## Equus caballus LOC111772418 Elongin-A

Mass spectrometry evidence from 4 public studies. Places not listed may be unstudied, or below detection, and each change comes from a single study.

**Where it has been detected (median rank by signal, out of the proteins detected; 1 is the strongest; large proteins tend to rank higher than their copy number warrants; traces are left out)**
articular cartilage — no. 180 of 3000 (1 study)
superficial digital flexor tendon — no. 580 of 4600 (1 study)
common digital extensor tendon — no. 610 of 3800 (1 study)
deep digital flexor tendon — no. 670 of 3900 (1 study)
left atrium — no. 1800 of 2800 (2 studies, 1700 to 1800)
right atrium — no. 2000 of 3000 (1 study)